# Schizosaccharomyces pombe cyc1 Cytochrome c [P00046]

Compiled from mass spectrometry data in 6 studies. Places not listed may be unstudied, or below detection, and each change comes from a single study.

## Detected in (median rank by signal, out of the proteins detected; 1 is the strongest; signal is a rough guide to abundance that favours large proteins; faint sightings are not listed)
  cultured cells — rank 470 of 1800 (4 studies, 220 to 680)

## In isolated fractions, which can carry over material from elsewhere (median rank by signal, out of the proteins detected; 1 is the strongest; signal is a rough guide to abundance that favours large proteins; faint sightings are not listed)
  cultured cells, culture medium — rank 220 of 2800 (1 study)

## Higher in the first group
  Schizosaccharomyces pombe whole-cell lysates | phosphate-free medium for 8 h vs before starvation | 1.3×
  Schizosaccharomyces pombe whole-cell lysates | phosphate-free medium for 12 h vs before starvation | 1.5×
  Schizosaccharomyces pombe whole-cell lysates | phosphate-free medium for 24 h vs before starvation | 1.9×